ARF5 (ADP ribosylation factor 5) in Equus caballus [F7DH64]

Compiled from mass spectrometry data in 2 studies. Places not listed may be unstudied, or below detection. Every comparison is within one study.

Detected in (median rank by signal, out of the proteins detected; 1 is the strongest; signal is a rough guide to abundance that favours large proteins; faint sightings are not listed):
• articular cartilage — #400 of 3000 (1 study)
• superficial digital flexor tendon — #710 of 4600 (1 study)
• common digital extensor tendon — #810 of 3800 (1 study)
• deep digital flexor tendon — #850 of 3900 (1 study)